Sgo1-associated proteins in budding yeast carrying the PP2A-binding-deficient sgo1-3A mutant versus wild-type Sgo1

Shugoshin (Sgo1) recruits protein phosphatase 2A bearing the Rts1 regulatory subunit to pericentromeres through its conserved coiled-coil domain. The sgo1-3A allele carries substitutions in this domain that are known to abolish the Rts1 interaction. Tagged Sgo1-3A or wild-type Sgo1 was affinity-purified from Saccharomyces cerevisiae cells arrested in mitosis with the microtubule poison benomyl, and co-purifying proteins were compared.

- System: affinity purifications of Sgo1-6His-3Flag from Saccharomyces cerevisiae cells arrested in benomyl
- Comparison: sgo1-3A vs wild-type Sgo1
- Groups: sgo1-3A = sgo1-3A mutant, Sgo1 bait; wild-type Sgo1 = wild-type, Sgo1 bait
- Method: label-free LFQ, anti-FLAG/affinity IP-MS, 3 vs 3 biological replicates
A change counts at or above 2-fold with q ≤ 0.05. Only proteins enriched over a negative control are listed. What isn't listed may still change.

Of 603 proteins compared, none was higher and 1 lower in “sgo1-3A” than in “wild-type Sgo1”.

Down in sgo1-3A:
- RTS1; 180x, q=4e-05

Rts1 drops strongly, consistent with the mutation disrupting the Sgo1–PP2A-Rts1 interface.